Arabidopsis thaliana At5g27450 Mevalonate kinase [P46086]

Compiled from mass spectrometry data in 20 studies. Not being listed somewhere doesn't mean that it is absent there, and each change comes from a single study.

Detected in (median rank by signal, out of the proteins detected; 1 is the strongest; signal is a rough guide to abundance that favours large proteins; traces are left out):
* root | no. 1300 of 7100 (4 studies, 880 to 1900)
* shoot | no. 2500 of 6000 (3 studies, 2100 to 2600)
* whole plant | no. 2800 of 7700 (2 studies, 2000 to 3700)
* seedling | no. 2300 of 5000 (10 studies, middle half 2000 to 2600)
* cell suspension culture | no. 2600 of 4800 (1 study)
* cultured cells | no. 2600 of 4700 (2 studies, 1900 to 3300)

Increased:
* imbibed (48 h) vs after-ripened seeds, monosomal fraction [seeds of Arabidopsis thaliana accession Col-0]: 4.7× (n=3)
* nitrogen starvation vs control with nitrogen [Arabidopsis thaliana Col-0 plants]: 1.5× (n=4)

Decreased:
* phosphate vs phosphite [Arabidopsis thaliana suspension cell cultures]: 1.9× (n=4)